Title: EWSR1, RNA-binding protein EWS, Macaca mulatta

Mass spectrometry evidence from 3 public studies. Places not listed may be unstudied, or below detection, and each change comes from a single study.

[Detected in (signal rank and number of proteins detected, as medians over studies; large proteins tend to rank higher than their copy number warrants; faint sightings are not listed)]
spleen; #480 of 6400 (1 study)
thymus; #1000 of 6800 (1 study)
uterus; #1000 of 4800 (1 study)
fallopian tube; #1400 of 6400 (1 study)
adrenal gland; #1500 of 7100 (1 study)
pituitary gland; #1600 of 7200 (1 study)
duodenum; #1800 of 5900 (1 study)
primary visual cortex; #840 of 1200 (1 study)
pancreas; #1900 of 5300 (1 study)
kidney; #2000 of 5900 (1 study)
stomach; #2300 of 6600 (1 study)
ovary; #2100 of 4400 (1 study)
thyroid gland; #2300 of 5000 (1 study)
superior temporal gyrus; #2600 of 6000 (1 study)
carotid artery; #2300 of 4500 (1 study)
liver; #2500 of 4900 (1 study)
frontal pole; #3200 of 6000 (1 study)
hypothalamus; #4000 of 6100 (1 study)

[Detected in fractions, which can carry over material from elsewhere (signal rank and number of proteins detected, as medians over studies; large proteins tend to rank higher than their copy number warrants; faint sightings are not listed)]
prefrontal cortex, heat-stable fraction; #210 of 1200 (1 study)